Cricetulus griseus Akr1a1 (Aldo-keto reductase family 1 member A1) [G3GYP7]

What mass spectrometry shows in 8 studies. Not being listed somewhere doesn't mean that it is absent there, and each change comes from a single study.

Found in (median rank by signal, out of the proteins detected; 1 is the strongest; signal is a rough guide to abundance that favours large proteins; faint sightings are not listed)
- CHO cells; no. 36 of 1100 (1 study)
- CHO-K1 cells; no. 210 of 3000 (5 studies, 43 to 310)
- V79 cells; no. 190 of 2200 (1 study)
- CHO-K1GS cells; no. 900 of 4700 (1 study)

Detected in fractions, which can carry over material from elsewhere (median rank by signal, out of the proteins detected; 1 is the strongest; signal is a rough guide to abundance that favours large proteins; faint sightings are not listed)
- CHO cells, culture medium; no. 200 of 1400 (1 study)

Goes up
- concentrated feed (hyperosmolality) vs control medium addition, day 8 — CHO DP-12 cells in fed-batch suspension culture, day 8 — 2× (n=4)
- stationary phase (168 h) vs exponential growth phase (96 h) — non-antibody-producing CHO-K1GS cells grown in shake-flask culture — 1.7× (n=4)

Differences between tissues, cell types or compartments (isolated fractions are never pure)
- small extracellular vesicles vs microvesicles, late death phase — Cricetulus griseus CHO-K1 cells — 7.6× lower (n=2)